Oryza sativa OsJ_34950 – Macrophage migration inhibitory factor homolog

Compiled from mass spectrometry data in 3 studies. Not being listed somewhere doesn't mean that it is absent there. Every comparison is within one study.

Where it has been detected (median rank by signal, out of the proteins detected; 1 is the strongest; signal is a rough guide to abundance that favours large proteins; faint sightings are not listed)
- seed  rank 1200 of 6000 (1 study)
- cultured cells  rank 980 of 1900 (1 study)
- leaf  rank 2500 of 7700 (2 studies, 1200 to 3800)